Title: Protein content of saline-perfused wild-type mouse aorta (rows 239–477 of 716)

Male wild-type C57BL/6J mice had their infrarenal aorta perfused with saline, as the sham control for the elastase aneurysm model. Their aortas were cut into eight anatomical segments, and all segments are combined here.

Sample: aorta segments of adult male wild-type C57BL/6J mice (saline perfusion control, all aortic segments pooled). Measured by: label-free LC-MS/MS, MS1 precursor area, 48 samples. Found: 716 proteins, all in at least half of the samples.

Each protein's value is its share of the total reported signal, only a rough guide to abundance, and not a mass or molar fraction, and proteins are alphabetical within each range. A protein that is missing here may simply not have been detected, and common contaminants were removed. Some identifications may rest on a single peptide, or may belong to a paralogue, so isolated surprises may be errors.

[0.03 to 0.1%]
- Abhd14b (Alpha/beta hydrolase domain-containing protein 14B)
- Acsl1 (Long-chain-fatty-acid--CoA ligase 1)
- Ak1 (Adenylate kinase isoenzyme 1)
- Anxa11 (Annexin A11)
- Apoe (Apolipoprotein E)
- Apoh (Beta-2-glycoprotein 1)
- Aqp1 (Aquaporin-1)
- Arpc1b (Actin-related protein 2/3 complex subunit 1B)
- Arpc2 (Actin-related protein 2/3 complex subunit 2)
- Arpc3 (Actin-related protein 2/3 complex subunit 3)
- Arpc5 (Actin-related protein 2/3 complex subunit 5)
- Atox1 (Copper transport protein ATOX1)
- Atp5f1c (ATP synthase F(1) complex subunit gamma, mitochondrial)
- Atp5me (ATP synthase F(0) complex subunit e, mitochondrial)
- Atp5po (ATP synthase peripheral stalk subunit OSCP, mitochondrial)
- B2m (Beta-2-microglobulin)
- Blvrb (Flavin reductase (NADPH))
- Bpgm (Bisphosphoglycerate mutase)
- Canx (Calnexin)
- Capg (Capping protein (Actin filament), gelsolin-like)
- Capza2 (F-actin-capping protein subunit alpha-2)
- Capzb (F-actin-capping protein subunit beta)
- Cbr2 (Carbonyl reductase [NADPH] 2)
- Cd36 (Platelet glycoprotein 4)
- Cd47 (Leukocyte surface antigen CD47)
- Cd81 (CD81 antigen)
- Cdc42 (Cell division control protein 42 homolog)
- Cfd (Complement factor D)
- Cfh (Complement factor H)
- Ckap4 (Cytoskeleton-associated protein 4)
- Col15a1 (Collagen alpha-1(XV) chain)
- Cox6b1 (Cytochrome c oxidase subunit 6B1)
- Cspg4 (Chondroitin sulfate proteoglycan 4)
- Ctsb (Cathepsin B)
- Cttn (Src substrate cortactin)
- Cuta (Protein CutA)
- Cyc1 (Cytochrome c1, heme protein, mitochondrial)
- Dag1 (Dystroglycan 1)
- Dlst (Dihydrolipoyllysine-residue succinyltransferase component of 2-oxoglutarate dehydrogenase complex, mitochondrial)
- Dusp3 (Dual-specificity protein phosphatase 3)
- Dynll1 (Dynein light chain 1, cytoplasmic)
- Echs1 (Enoyl-CoA hydratase, mitochondrial)
- Eef1g (Elongation factor 1-gamma)
- Efemp2 (EGF-containing fibulin-like extracellular matrix protein 2)
- Eml2 (Echinoderm microtubule-associated protein-like 2)
- Entpd2 (Ectonucleoside triphosphate diphosphohydrolase 2)
- Esyt1 (Extended synaptotagmin-1)
- Fh (Fumarate hydratase, mitochondrial)
- Gdi1 (Rab GDP dissociation inhibitor alpha)
- Gm10288
- Gm20390 (Nucleoside diphosphate kinase)
- Gnb1 (Guanine nucleotide-binding protein G(I)/G(S)/G(T) subunit beta-1)
- Got2 (Aspartate aminotransferase, mitochondrial)
- Gpx3 (Glutathione peroxidase 3)
- Hmgb1 (High mobility group protein B1)
- Hnrnpa1 (Heterogeneous nuclear ribonucleoprotein A1)
- Hnrnpa3 (Heterogeneous nuclear ribonucleoprotein A3)
- Hnrnpd (Heterogeneous nuclear ribonucleoprotein D0)
- Hnrnpu (Heterogeneous nuclear ribonucleoprotein U)
- Hrg (Histidine-rich glycoprotein)
- Idh1 (Isocitrate dehydrogenase [NADP] cytoplasmic)
- Idh3a (Isocitrate dehydrogenase [NAD] subunit alpha, mitochondrial)
- Idh3b (Isocitrate dehydrogenase 3 (NAD+) beta)
- Idh3g (Isocitrate dehydrogenase [NAD] subunit gamma 1, mitochondrial)
- Ighg1 (Ig gamma-1 chain C region, membrane-bound form)
- Ighm (Immunoglobulin heavy constant mu)
- Impa1 (Inositol (Myo)-1(Or 4)-monophosphatase 1)
- Lasp1 (LIM and SH3 domain protein 1)
- Ldb3 (LIM domain-binding protein 3)
- Lmnb1 (Lamin-B1)
- Lmod1 (Leiomodin-1)
- Mgp (Matrix Gla protein)
- Mtpn (Myotrophin)
- Mustn1 (Musculoskeletal embryonic nuclear protein 1)
- Myadm (Myeloid-associated differentiation marker)
- Myh10 (Myosin-10)
- Myh9 (Myosin-9)
- Nap1l1 (Nucleosome assembly protein 1-like 1)
- Ncl (Nucleolin)
- Nedd8 (Ubiquitin-like protein NEDD8)
- Oat (Ornithine aminotransferase, mitochondrial)
- Parva (Alpha-parvin)
- Pawr (PRKC apoptosis WT1 regulator protein)
- Pcmt1 (Protein-L-isoaspartate(D-aspartate) O-methyltransferase)
- Pcx (Pyruvate carboxylase)
- Pdhb (Pyruvate dehydrogenase E1 component subunit beta, mitochondrial)
- Pdia4 (Protein disulfide-isomerase A4)
- Pdlim5 (PDZ and LIM domain protein 5)
- Pgd (6-phosphogluconate dehydrogenase, decarboxylating)
- Plg (Plasminogen)
- Plp2 (Proteolipid protein 2)
- Pnp (Purine nucleoside phosphorylase)
- Ppp1cb (Serine/threonine-protein phosphatase PP1-beta catalytic subunit)
- Ppp2r1a (Serine/threonine-protein phosphatase 2A 65 kDa regulatory subunit A alpha isoform)
- Psma1 (Proteasome subunit alpha type-1)
- Rack1 (Small ribosomal subunit protein RACK1)
- Ran (GTP-binding nuclear protein Ran)
- Rcn3 (Reticulocalbin-3)
- Rpl18 (Large ribosomal subunit protein eL18)
- Rpl30 (Large ribosomal subunit protein eL30)
- Rplp2 (Large ribosomal subunit protein P2)
- Rpn2 (Dolichyl-diphosphooligosaccharide--protein glycosyltransferase subunit 2)
- Rps12 (Small ribosomal subunit protein eS12)
- Rps3 (Small ribosomal subunit protein uS3)
- Rps8 (Small ribosomal subunit protein eS8)
- S100a13 (Protein S100-A13)
- S100a9 (Protein S100-A9)
- Sdha (Succinate dehydrogenase [ubiquinone] flavoprotein subunit, mitochondrial)
- Sept7 (Septin-7)
- Septin2 (Septin-2)
- Serpina1b (Alpha-1-antitrypsin 1-2)
- Serpina1d (Alpha-1-antitrypsin 1-4)
- Serpinb6a (Serpin B6)
- Sfxn3 (Sideroflexin-3)
- Sgcb (Beta-sarcoglycan)
- Sgcd (Delta-sarcoglycan)
- Slc4a1 (Band 3 anion transport protein)
- Slmap (Sarcolemmal membrane-associated protein)
- Sod2 (Superoxide dismutase [Mn], mitochondrial)
- Sptbn1 (Spectrin beta chain, non-erythrocytic 1)
- Stip1 (Stress-induced-phosphoprotein 1)
- Sucla2 (Succinate--CoA ligase [ADP-forming] subunit beta, mitochondrial)
- Taldo1 (Transaldolase)
- Tes (Putative uncharacterized protein Tes)
- Tmem43 (Transmembrane protein 43)
- Tpm3 (Tropomyosin alpha-3 chain)
- Tpm4 (Tropomyosin alpha-4 chain)
- Tppp3 (Tubulin polymerization-promoting protein family member 3)
- Tpt1 (Translationally-controlled tumor protein)
- Ube2n (Ubiquitin-conjugating enzyme E2 N)
- Ucp1 (Mitochondrial brown fat uncoupling protein 1)
- Uqcrfs1 (Cytochrome b-c1 complex subunit Rieske, mitochondrial)
- Vasp (Vasodilator-stimulated phosphoprotein)
- Vat1 (Synaptic vesicle membrane protein VAT-1 homolog)
- Vdac2 (Non-selective voltage-gated ion channel VDAC2)
- Ybx1 (Y-box-binding protein 1)

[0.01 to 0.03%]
- Acads (Short-chain specific acyl-CoA dehydrogenase, mitochondrial)
- Ace (Angiotensin-converting enzyme)
- Acly (ATP-citrate synthase)
- Akr1a1 (Aldo-keto reductase family 1 member A1)
- Anxa4 (Annexin A4)
- Anxa7 (Annexin A7)
- Apoa2 (Apolipoprotein A-II)
- Arf3 (ADP-ribosylation factor 3)
- Banf1 (Barrier-to-autointegration factor)
- Bcap31 (B-cell receptor-associated protein 31)
- Ca1 (Carbonic anhydrase 1)
- Cacna2d1 (Voltage-dependent calcium channel subunit alpha-2/delta-1)
- Calu (Calumenin)
- Cat (Catalase)
- Cavin2 (Caveolae-associated protein 2)
- Cct2 (T-complex protein 1 subunit beta)
- Cct3 (T-complex protein 1 subunit gamma)
- Cdc37 (Hsp90 co-chaperone Cdc37)
- Cfl2 (Cofilin-2)
- Clic1 (Chloride intracellular channel protein 1)
- Coro1b (Coronin-1B)
- Cstb (Cystatin-B)
- Ddah2 (Putative hydrolase DDAH2)
- Des (Desmin)
- Dld (Dihydrolipoyl dehydrogenase, mitochondrial)
- Dpep1 (Dipeptidase 1)
- Dync1h1 (Cytoplasmic dynein 1 heavy chain 1)
- Eef1b (Elongation factor 1-beta)
- Ehd1 (EH domain-containing protein 1)
- Ehd4 (EH domain-containing protein 4)
- Eif4a1 (Eukaryotic initiation factor 4A-I)
- Eln (Elastin)
- Enah (Protein enabled homolog)
- Endod1 (Endonuclease domain-containing 1 protein)
- Epb41l2 (Band 4.1-like protein 2)
- Esyt2 (Extended synaptotagmin-2)
- F13a1 (Coagulation factor XIII A chain)
- Fetub (Fetuin-B)
- Glul (Glutamine synthetase)
- Gnb2 (Guanine nucleotide-binding protein G(I)/G(S)/G(T) subunit beta-2)
- Gpd2 (Glycerol-3-phosphate dehydrogenase, mitochondrial)
- Hnrnpab (Heterogeneous nuclear ribonucleoprotein A/B)
- Hnrnpm (Heterogeneous nuclear ribonucleoprotein M)
- Hspa4 (Heat shock 70 kDa protein 4)
- Hspb7 (Heat shock protein beta-7)
- Inmt (Indolethylamine N-methyltransferase)
- Iqgap1 (Ras GTPase-activating-like protein IQGAP1)
- Itih1 (Inter-alpha-trypsin inhibitor heavy chain H1)
- Ivd (Isovaleryl-CoA dehydrogenase, mitochondrial)
- Kgd4 (Alpha-ketoglutarate dehydrogenase component 4)
- Ldhb (L-lactate dehydrogenase B chain)
- Lrp1 (Prolow-density lipoprotein receptor-related protein 1)
- Lta4h (Leukotriene A-4 hydrolase)
- Map4 (Microtubule-associated protein 4)
- Mapre1 (Microtubule-associated protein RP/EB family member 1)
- Me1 (NADP-dependent malic enzyme)
- Mif (Macrophage migration inhibitory factor)
- Mtatp8 (ATP synthase F(0) complex subunit 8)
- Naca (Nascent polypeptide-associated complex subunit alpha, muscle-specific form)
- Nap1l4 (Nucleosome assembly protein 1-like 4)
- Ndufb4 (NADH dehydrogenase [ubiquinone] 1 beta subcomplex subunit 4)
- Nedd4 (E3 ubiquitin-protein ligase NEDD4)
- Niban1 (Protein Niban 1)
- Nono (Non-POU domain-containing octamer-binding protein)
- Nptn (Neuroplastin)
- Nsfl1c (NSFL1 cofactor p47)
- Nucb1 (Nucleobindin-1)
- Pafah1b1 (Platelet-activating factor acetylhydrolase IB subunit beta)
- Pak2 (Serine/threonine-protein kinase PAK 2)
- Pdha1 (Pyruvate dehydrogenase E1 component subunit alpha, somatic form, mitochondrial)
- Pdlim4 (PDZ and LIM domain protein 4)
- Pecam1 (Platelet endothelial cell adhesion molecule)
- Pon3 (Serum paraoxonase/lactonase 3)
- Prdx3 (Thioredoxin-dependent peroxide reductase, mitochondrial)
- Psma2 (Proteasome subunit alpha type-2)
- Psma5 (Proteasome subunit alpha type-5)
- Psma6 (Proteasome subunit alpha type-6)
- Psma7 (Proteasome subunit alpha type-7)
- Pygb (Glycogen phosphorylase, brain form)
- Q8C3W1 (Uncharacterized protein C1orf198 homolog)
- Rhoa (Transforming protein RhoA)
- Rnase4 (Ribonuclease 4)
- Rnh1 (Ribonuclease inhibitor)
- Rpl10a (Ribosomal protein)
- Rpl23a (Large ribosomal subunit protein uL23)
- Rpn1 (Dolichyl-diphosphooligosaccharide--protein glycosyltransferase subunit 1)
- Rps21 (Small ribosomal subunit protein eS21)
- Rps6 (Small ribosomal subunit protein eS6)
- Sdhb (Succinate dehydrogenase [ubiquinone] iron-sulfur subunit, mitochondrial)
- Sec22b (Vesicle-trafficking protein SEC22b)
- Septin9 (Septin-9)
- Slc25a4 (ADP/ATP translocase 1)
- Spr (Sepiapterin reductase)
- Srsf7 (Serine/arginine-rich splicing factor 7)
- Susd5 (Sushi domain containing 5)
- Synpo2 (Synaptopodin-2)
- Tfg (Protein Tfg)
- Tpd52l2 (Tumor protein D54)
- Tubb2a (Tubulin beta-2A chain)
- Tubb6 (Tubulin beta-6 chain)
- Txndc5 (Thioredoxin domain-containing protein 5)
- Ube2l3 (Ubiquitin-conjugating enzyme E2 L3)
- Zbed5 (SCAN domain containing 3)